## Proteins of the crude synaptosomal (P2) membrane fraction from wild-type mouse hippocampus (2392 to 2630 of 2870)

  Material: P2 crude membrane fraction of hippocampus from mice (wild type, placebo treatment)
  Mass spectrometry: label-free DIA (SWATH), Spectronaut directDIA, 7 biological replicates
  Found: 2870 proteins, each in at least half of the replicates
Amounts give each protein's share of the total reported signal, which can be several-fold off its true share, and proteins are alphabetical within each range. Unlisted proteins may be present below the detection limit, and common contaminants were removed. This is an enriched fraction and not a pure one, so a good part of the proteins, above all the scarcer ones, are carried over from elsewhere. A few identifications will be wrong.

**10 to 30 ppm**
  sn-1-specific diacylglycerol lipase ABHD11 (Abhd11)  annotated in: mitochondrion
  Tyrosine-protein kinase ABL2 (Abl2)  annotated in: cytoplasm and cytoskeleton
  Arf-GAP with coiled-coil, ANK repeat and PH domain-containing protein (Acap3)
  Acylphosphatase-1 (Acyp1)
  Adenylate cyclase type 2 (Adcy2)  annotated in: membrane and cell membrane
  Afadin (Afdn)  annotated in: cell junction and adherens junction
  Arf-GAP domain and FG repeat-containing protein 2 (Agfg2)
  Protein argonaute-1 (Ago1/Ago3)  annotated in: cytoplasm and p-body
  Protein argonaute-2 (Ago2)  annotated in: cytoplasm and p-body
  1-acyl-sn-glycerol-3-phosphate acyltransferase delta (Agpat4)  annotated in: endoplasmic reticulum
  Alkyldihydroxyacetonephosphate synthase, peroxisomal (Agps)  annotated in: peroxisome
  Aminoacyl tRNA synthase complex-interacting multifunctional protein 1 (Aimp1)  annotated in: nucleus and cytoplasm
  APC membrane recruitment protein 2 (Amer2)  annotated in: cell membrane
  Annexin A4 (Anxa4)  annotated in: zymogen granule membrane
  Amyloid beta precursor protein binding family B member 1 (Apbb1)  annotated in: cell membrane and cytoplasm
  Apoptosis inhibitor 5 (Api5)  annotated in: nucleus and cytoplasm
  DCC-interacting protein 13-beta (Appl2)  annotated in: early endosome membrane and nucleus
  Rho GTPase-activating protein 23 (Arhgap23)
  Rho GTPase-activating protein 26 (Arhgap26)  annotated in: cell junction and focal adhesion
  Splicing regulator ARVCF (Arvcf)  annotated in: cell junction and adherens junction
  Arf-GAP with SH3 domain, ANK repeat and PH domain-containing protein 2 (Asap2)  annotated in: cytoplasm and Golgi
  Cysteine protease ATG4B (Atg4b)  annotated in: cytoplasm and cytosol
  Endoplasmic reticulum transmembrane helix translocase (Atp13a1)  annotated in: endoplasmic reticulum
  Phospholipid-transporting ATPase IB (Atp8a2)  annotated in: membrane and Golgi
  Beta-secretase 1 (Bace1)  annotated in: cell membrane and Golgi
  BAG family molecular chaperone regulator 5 (Bag5)
  B-cell receptor-associated protein 31 (Bcap31)  annotated in: endoplasmic reticulum
  Breakpoint cluster region protein (Bcr)  annotated in: postsynaptic density and cell projection
  Beclin-1 (Becn1)  annotated in: cytoplasm and Golgi
  3'(2'),5'-bisphosphate nucleotidase 1 (Bpnt1)
  Serine/threonine-protein kinase B-raf (Braf/Raf1)  annotated in: nucleus and cytoplasm
  BTB/POZ domain-containing protein 17 (Btbd17)  annotated in: secreted
  Complement C1q subcomponent subunit A (C1qa)  annotated in: secreted and cell surface
  Complement C1q-like protein 3 (C1ql3/C1ql2)  annotated in: secreted
  C2 calcium-dependent domain-containing protein 4C (C2cd4c)
  Calcium/calmodulin-dependent protein kinase type 1 (Camk1)  annotated in: cytoplasm and nucleus
  Calcium/calmodulin-dependent protein kinase kinase 1 (Camkk1)  annotated in: cytoplasm and nucleus
  Calcium/calmodulin-dependent protein kinase kinase 2 (Camkk2)  annotated in: nucleus and cytoplasm
  Guided entry of tail-anchored proteins factor CAMLG (Camlg)  annotated in: endoplasmic reticulum
  Calmodulin-regulated spectrin-associated protein 3 (Camsap3)  annotated in: cytoplasm and cytoskeleton
  Calpain-1 catalytic subunit (Capn1)  annotated in: cytoplasm and cell membrane
  F-actin-capping protein subunit alpha-1 (Capza1)  annotated in: cytoplasm and cytoskeleton
  Probable cysteine--tRNA ligase, mitochondrial (Cars2)  annotated in: mitochondrion
  Coiled-coil domain-containing protein 93 (Ccdc93)  annotated in: early endosome
  Serine/threonine-protein kinase MRCK beta (Cdc42bpb)  annotated in: cytoplasm and cell membrane
  CUGBP Elav-like family member 1 (Celf1)  annotated in: nucleus and cytoplasm
  Centrosomal protein of 170 kDa (Cep170)  annotated in: cytoplasm and cytoskeleton
  Cilia- and flagella-associated protein 418 (Cfap418)  annotated in: cytoplasm and photoreceptor inner segment
  Clathrin interactor 1 (Clint1)  annotated in: cytoplasm and perinuclear region
  CAP-Gly domain-containing linker protein 3 (Clip3)  annotated in: cell membrane and cytoplasm
  Calmin (Clmn)  annotated in: membrane and cytoplasm
  Clavesin-2 (Clvs2)  annotated in: Golgi and early endosome membrane
  Carboxymethylenebutenolidase homolog (Cmbl)  annotated in: cytoplasm and cytosol
  COX assembly mitochondrial protein homolog (Cmc1)  annotated in: mitochondrion
  Ciliary neurotrophic factor receptor subunit alpha (Cntfr)  annotated in: cell membrane
  Contactin-3 (Cntn3)  annotated in: cell membrane
  COMM domain-containing protein 10 (Commd10)  annotated in: cytoplasm and nucleus
  Cytoplasmic polyadenylation element-binding protein 3 (Cpeb3)  annotated in: cytoplasm and nucleus
  CBP80/20-dependent translation initiation factor (Ctif)  annotated in: cytoplasm and perinuclear region
  Cytochrome P450 (Cyp2d22)
  Disabled homolog 2-interacting protein (Dab2ip)  annotated in: cytoplasm and cell membrane
  Netrin receptor DCC (Dcc)  annotated in: membrane
  Diacylglycerol kinase theta (Dgkq)  annotated in: cytoplasm and cytosol
  ATP-dependent RNA helicase DHX30 (Dhx30)  annotated in: cytoplasm and mitochondrion
  Disco-interacting protein 2 homolog B (Dip2b)  annotated in: cell projection and dendrite
  Dedicator of cytokinesis protein 4 (Dock4)  annotated in: cell membrane and cytoplasm
  Dedicator of cytokinesis protein 9 (Dock9)  annotated in: endomembrane system
  Cytoplasmic dynein 1 heavy chain 1 (Dync1h1)  annotated in: cytoplasm and cytoskeleton
  CLIP-associating protein 1 (E9Q6L0)
  Translation initiation factor eIF2B subunit epsilon (Eif2b5)  annotated in: cytoplasm and cytosol
  Eukaryotic translation initiation factor 2 subunit 3, X-linked (Eif2s3x/Eif2s3y)  annotated in: cytoplasm and cytosol
  Eukaryotic translation initiation factor 3 subunit J-A (Eif3j1/Eif3j2)  annotated in: cytoplasm
  Elongin-C (Eloc)  annotated in: nucleus
  Elongator complex protein 1 (Elp1)  annotated in: cytoplasm and nucleus
  Protein 4.1 (Epb41)  annotated in: nucleus and cytoplasm
  Epidermal growth factor receptor substrate 15 (Eps15)  annotated in: cytoplasm and cell membrane
  ERO1-like protein alpha (Ero1a)  annotated in: endoplasmic reticulum and Golgi
  Extended synaptotagmin-2 (Esyt2)  annotated in: cell membrane and endoplasmic reticulum
  Ena/VASP-like protein (Evl)  annotated in: cytoplasm and cytoskeleton
  Exocyst complex component 6B (Exoc6b)
  Exocyst complex component 8 (Exoc8)  annotated in: cytoplasm and perinuclear region
  40-kDa huntingtin-associated protein (F8a1)  annotated in: cytoplasm and nucleus
  Fatty acid-binding protein, brain (Fabp7)  annotated in: cytoplasm
  Oxaloacetate tautomerase FAHD1, mitochondrial (Fahd1)  annotated in: mitochondrion and cytoplasm
  Farnesyl pyrophosphate synthase (Fdps)  annotated in: cytoplasm
  NADPH:adrenodoxin oxidoreductase, mitochondrial (Fdxr)  annotated in: mitochondrion
  Bis(5'-adenosyl)-triphosphatase (Fhit)  annotated in: cytoplasm and nucleus
  Formin-like protein 2 (Fmnl2)
  Fragile X messenger ribonucleoprotein 1 (Fmr1)  annotated in: cytoplasm and cytoplasmic ribonucleoprotein granule
  Glutamate carboxypeptidase 2 (Folh1)  annotated in: cell membrane
  FAD-dependent oxidoreductase domain-containing protein 1 (Foxred1)  annotated in: mitochondrion
  Protein furry homolog (Fry)  annotated in: cytoplasm and cytoskeleton
  Fibronectin type III and SPRY domain-containing protein 1 (Fsd1)  annotated in: cytoplasm and cytoskeleton
  Frataxin, mitochondrial (Fxn)  annotated in: mitochondrion and cytoplasm
  1,4-alpha-glucan-branching enzyme (Gbe1)
  Gamma-glutamylcyclotransferase (Ggct)
  Gap junction gamma-3 protein (Gjc3)  annotated in: cell membrane and cell junction
  Guanine nucleotide-binding protein subunit alpha-12 (Gna12)  annotated in: cell membrane and lateral cell membrane
  G-protein-signaling modulator 1 (Gpsm1)  annotated in: cytoplasm and cytosol
  Alanine aminotransferase 1 (Gpt)  annotated in: cytoplasm
  Glutamate receptor 4 (Gria4)  annotated in: cell membrane and postsynaptic cell membrane
  Glutamate receptor ionotropic, delta-1 (Grid1)  annotated in: postsynaptic cell membrane
  GTP-binding protein 1 (Gtpbp1)  annotated in: cytoplasm
  Glycogen [starch] synthase, muscle (Gys1)
  Intracellular hyaluronan-binding protein 4 (Habp4)  annotated in: nucleus and cytoplasm
  Beta-hexosaminidase subunit alpha (Hexa)  annotated in: lysosome
  Hydroxymethylglutaryl-CoA synthase, cytoplasmic (Hmgcs1)  annotated in: cytoplasm
  Iron-sulfur cluster co-chaperone protein HscB (Hscb)  annotated in: cytoplasm and mitochondrion
  Islet cell autoantigen 1 (Ica1)  annotated in: cytoplasm and cytosol
  IQ motif and SEC7 domain-containing protein 3 (Iqsec3)  annotated in: cytoplasm and postsynaptic density
  Isochorismatase domain-containing protein 2A (Isoc2a)  annotated in: cytoplasm and nucleus
  Potassium voltage-gated channel subfamily B member 1 (Kcnb1/Kcnb2)  annotated in: cell membrane and perikaryon
  Kv channel-interacting protein 4 (Kcnip4)  annotated in: cell membrane and cytoplasm
  BTB/POZ domain-containing protein KCTD4 (Kctd4)
  Importin subunit alpha-5 (Kpna1)  annotated in: cytoplasm and nucleus
  G-protein coupled receptor-associated protein LMBRD2 (Lmbrd2)  annotated in: cell membrane
  Prelamin-A/C (Lmna)  annotated in: nucleus and nucleoplasm
  Lamin-B1 (Lmnb1)  annotated in: nucleus
  Serine/threonine-protein kinase LMTK3 (Lmtk3)  annotated in: membrane and cell projection
  Acyl-CoA:lysophosphatidylglycerol acyltransferase 1 (Lpgat1)  annotated in: endoplasmic reticulum
  LysM and putative peptidoglycan-binding domain-containing protein 1 (Lysmd1)
  LysM and putative peptidoglycan-binding domain-containing protein 2 (Lysmd2)
  Protein LZIC (Lzic)
  MAP7 domain-containing protein 2 (Map7d2)  annotated in: cytoplasm and cytoskeleton
  Microtubule-associated protein RP/EB family member 2 (Mapre2)  annotated in: cytoplasm and cytoskeleton
  MAP/microtubule affinity-regulating kinase 4 (Mark4)  annotated in: cytoplasm and cytoskeleton
  Megakaryocyte-associated tyrosine-protein kinase (Matk)  annotated in: cytoplasm and membrane
  Membrane-bound glycerophospholipid O-acyltransferase 2 (Mboat2)  annotated in: endoplasmic reticulum
  Methylmalonic aciduria type A homolog, mitochondrial (Mmaa)  annotated in: mitochondrion and cytoplasm
  Large ribosomal subunit protein uL10m (Mrpl10)  annotated in: mitochondrion
  Large ribosomal subunit protein uL13m (Mrpl13)  annotated in: mitochondrion
  Large ribosomal subunit protein uL23m (Mrpl23)  annotated in: mitochondrion
  Large ribosomal subunit protein mL37 (Mrpl37)  annotated in: mitochondrion
  Large ribosomal subunit protein mL41 (Mrpl41)  annotated in: mitochondrion
  Large ribosomal subunit protein bL9m (Mrpl9)  annotated in: mitochondrion
  Small ribosomal subunit protein mS31 (Mrps31)  annotated in: mitochondrion
  Transcription termination factor 2, mitochondrial (Mterf2)  annotated in: mitochondrion
  Serine/threonine-protein kinase mTOR (Mtor)  annotated in: lysosome and endoplasmic reticulum
  Poly(A) RNA polymerase, mitochondrial (Mtpap)  annotated in: cytoplasm and mitochondrion
  Mitochondrial transcription rescue factor 1 (Mtres1)  annotated in: mitochondrion
  Protein arginine methyltransferase NDUFAF7, mitochondrial (Ndufaf7)  annotated in: mitochondrion
  E3 ubiquitin-protein ligase NEDD4 (Nedd4)  annotated in: cytoplasm and nucleus
  Neogenin (Neo1)  annotated in: cell membrane
  Nischarin (Nisch)  annotated in: cell membrane and cytoplasm
  Omega-amidase NIT2 (Nit2)  annotated in: cytoplasm
  Nucleoside diphosphate kinase A (Nme1)  annotated in: cytoplasm and nucleus
  Carboxyl-terminal PDZ ligand of neuronal nitric oxide synthase protein (Nos1ap)  annotated in: cell projection and filopodium
  Nuclear receptor-binding protein 2 (Nrbp2)  annotated in: cytoplasm
  Nardilysin (Nrdc)  annotated in: mitochondrion and cell projection
  Neurexin-2 (Nrxn2)  annotated in: presynaptic cell membrane
  Nucleobindin-2 (Nucb2)  annotated in: cytoplasm and perikaryon
  Protein OSCP1 (Oscp1)  annotated in: basal cell membrane
  Serine/threonine-protein kinase OSR1 (Oxsr1)  annotated in: cytoplasm
  Protein PALS1 (Pals1)  annotated in: Golgi and cell membrane
  Protocadherin gamma-C5 (Pcdhgc5)
  Programmed cell death protein 5 (Pdcd5)
  3',5'-cyclic-AMP phosphodiesterase 4A (Pde4a)  annotated in: cytoplasm and cytosol
  PRKCA-binding protein (Pick1)  annotated in: cytoplasm and perinuclear region
  GPI-anchor transamidase (Pigk)  annotated in: endoplasmic reticulum
  GPI-anchor transamidase component PIGS (Pigs)  annotated in: endoplasmic reticulum
  Type 1 phosphatidylinositol 4,5-bisphosphate 4-phosphatase (Pip4p1)  annotated in: late endosome membrane and lysosome
  PITH domain-containing protein 1 (Pithd1)  annotated in: cytoplasm
  Inactive phospholipase C-like protein 1 (Plcl1)  annotated in: cytoplasm
  PI-PLC X domain-containing protein 3 (Plcxd3)  annotated in: cytoplasm
  Phospholipid phosphatase 4 (Plpp4)  annotated in: membrane
  Plexin-C1 (Plxnc1)  annotated in: membrane
  Purine nucleoside phosphorylase (Pnp)  annotated in: cytoplasm
  Protein tyrosine phosphatase, receptor type, f polypeptide (PTPRF),-interacting protein (liprin), alpha 4 (Ppfia4)
  Protein phosphatase 1A (Ppm1a)  annotated in: nucleus and cytoplasm
  Protein phosphatase 1F (Ppm1f)
  Phosphoribosyl pyrophosphate synthase-associated protein 1 (Prpsap1)
  Exopolyphosphatase PRUNE1 (Prune1)  annotated in: cytoplasm and nucleus
  Proteasome subunit beta type-3 (Psmb3)  annotated in: cytoplasm and nucleus
  Tyrosine-protein phosphatase non-receptor type 1 (Ptpn1)  annotated in: endoplasmic reticulum
  Parvalbumin alpha (Pvalb)
  Uncharacterized protein KIAA0930 homolog (Q3UE31)
  Ras-related protein Rab-31 (Rab31)  annotated in: early endosome and Golgi
  Ral GTPase-activating protein subunit beta (Ralgapb)
  Ran GTPase-activating protein 1 (Rangap1)  annotated in: cytoplasm and nucleus
  Rap1 GTPase-activating protein 1 (Rap1gap)  annotated in: Golgi
  Ras GTPase-activating protein 1 (Rasa1)
  Reticulophagy regulator 2 (Retreg2)  annotated in: endoplasmic reticulum
  Chaperone Ric-8A (Ric8a)  annotated in: cytoplasm and cell cortex
  Small ribosomal subunit protein eS27 (Rps27/Rps27l)  annotated in: cytoplasm and nucleus
  RUN domain-containing protein 3B (Rundc3b)
  Protein S100-A1 (S100a1)  annotated in: cytoplasm and sarcoplasmic reticulum
  Protein S100-B (S100b)  annotated in: cytoplasm and nucleus
  Semaphorin-7A (Sema7a)  annotated in: cell membrane
  Leukocyte elastase inhibitor A (Serpinb1a)  annotated in: secreted and cytoplasm
  Glia-derived nexin (Serpine2)  annotated in: secreted and extracellular space
  SEC14 domain and spectrin repeat-containing protein 1 (Sestd1)
  Splicing factor, proline- and glutamine-rich (Sfpq)  annotated in: nucleus and cytoplasm
  Small glutamine-rich tetratricopeptide repeat-containing protein beta (Sgtb)
  Endophilin-B1 (Sh3glb1)  annotated in: cytoplasm and Golgi
  SH3 domain-containing kinase-binding protein 1 (Sh3kbp1)  annotated in: cytoplasm and cytoskeleton
  Signal-induced proliferation-associated 1-like protein 1 (Sipa1l1)  annotated in: cytoplasm and cytoskeleton
  NAD-dependent protein deacetylase sirtuin-3 (Sirt3)  annotated in: mitochondrion and cytoplasm
  Solute carrier family 23 member 2 (Slc23a2)  annotated in: cell membrane
  SNARE-associated protein Snapin (Snapin)  annotated in: membrane and cytoplasm
  Testican-2 (Spock2)  annotated in: secreted and extracellular space
  SPRY domain-containing protein 4 (Spryd4)
  Spectrin beta chain (Sptbn4)
  Sulfide:quinone oxidoreductase, mitochondrial (Sqor)  annotated in: mitochondrion
  Signal recognition particle subunit SRP54 (Srp54)  annotated in: nucleus and cytoplasm
  Synaptic vesicle 2-related protein (Svop)  annotated in: cytoplasmic vesicle and secretory vesicle
  Synapse-associated protein 1 (Syap1)  annotated in: cytoplasm and perinuclear region
  Synaptotagmin-11 (Syt11)  annotated in: cytoplasmic vesicle membrane and perikaryon
  Transgelin-2 (Tagln2)
  TBC1 domain family member 10A (Tbc1d10a)  annotated in: cell projection and microvillus
  FAST kinase domain-containing protein 4 (Tbrg4)  annotated in: mitochondrion
  Transcription elongation factor A protein 1 (Tcea1)  annotated in: nucleus
  TIP41-like protein (Tiprl)  annotated in: cytoplasm
  Tight junction protein 1 (Tjp1)  annotated in: cell membrane and cell junction
  Transmembrane and coiled-coil domains protein 1 (Tmcc1)  annotated in: endoplasmic reticulum
  Tropomyosin alpha-4 chain (Tpm4)  annotated in: cytoplasm and cytoskeleton
  Trafficking protein particle complex subunit 10 (Trappc10)  annotated in: Golgi
  Trafficking protein particle complex subunit 6B (Trappc6b)  annotated in: Golgi and endoplasmic reticulum
  Tripartite motif-containing protein 46 (Trim46)  annotated in: cell projection and axon
  Thiosulfate sulfurtransferase/rhodanese-like domain-containing protein 3 (Tstd3)
  Tubulin--tyrosine ligase-like protein 12 (Ttll12)  annotated in: cytoplasm and midbody
  NEDD8-activating enzyme E1 catalytic subunit (Uba3)
  Ubiquitin-protein ligase E3A (Ube3a)  annotated in: cytoplasm and nucleus
  Ubiquitin-protein ligase E3B (Ube3b)  annotated in: postsynaptic density
  E3 ubiquitin-protein ligase UBR4 (Ubr4)  annotated in: cytoplasm and cytoskeleton
  Ubiquitin carboxyl-terminal hydrolase 7 (Usp7)  annotated in: nucleus and cytoplasm
  Ubiquitin carboxyl-terminal hydrolase 9X (Usp9x)  annotated in: cytoplasm and cytosol
  Valine--tRNA ligase, mitochondrial (Vars2)  annotated in: mitochondrion
  Neurosecretory protein VGF (Vgf)  annotated in: secreted and cytoplasmic vesicle
  Vitamin K epoxide reductase complex subunit 1-like protein 1 (Vkorc1l1)  annotated in: endoplasmic reticulum
  Intermembrane lipid transfer protein VPS13C (Vps13c)  annotated in: mitochondrion and lipid droplet
  Vacuolar protein-sorting-associated protein 36 (Vps36)  annotated in: cytoplasm and endosome
  von Willebrand factor A domain-containing protein 5A (Vwa5a)
  Actin-binding protein WASF2 (Wasf2)  annotated in: cytoplasm and cytoskeleton
  WASH complex subunit 4 (Washc4)  annotated in: early endosome
  WD repeat-containing protein 20 (Wdr20)
  WAS/WASL-interacting protein family member 2 (Wipf2)  annotated in: cytoplasm and cytoskeleton
  Exportin-1 (Xpo1)  annotated in: cytoplasm and nucleus
  Zinc finger CCCH type containing 7B (Zc3h7b)
  Palmitoyltransferase ZDHHC17 (Zdhhc17)  annotated in: Golgi and cytoplasmic vesicle membrane